== Cryptic catabolic NAD-specific glutamate dehydrogenase GudB (gudB), Bacillus subtilis ==

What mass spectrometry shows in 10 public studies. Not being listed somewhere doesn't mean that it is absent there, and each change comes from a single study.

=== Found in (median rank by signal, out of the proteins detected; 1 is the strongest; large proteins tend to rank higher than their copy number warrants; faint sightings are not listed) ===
pellicle biofilm: #95 of 2500 (1 study)
cultured cells: #220 of 1700 (8 studies, middle half 160 to 300)

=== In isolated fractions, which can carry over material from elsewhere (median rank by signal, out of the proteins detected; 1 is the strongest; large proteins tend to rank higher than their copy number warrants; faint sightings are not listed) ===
cultured cells, soluble fraction: #210 of 1700 (1 study)

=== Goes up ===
3% ethanol (60 min) vs untreated [Bacillus subtilis PY79 wild-type cells]: 1.8× (n=3)
3% ethanol (60 min) vs untreated, in stressosome deletion strain [Bacillus subtilis PY79 cells with clean deletion of rsbRA-rsbS and all other stressosome components]: 1.6× (n=3)

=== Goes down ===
1 mM diamide for 1 h vs untreated control [cytosolic proteins of Bacillus subtilis 168 trp+ grown in Belitsky minimal medium]: 51× (n=3)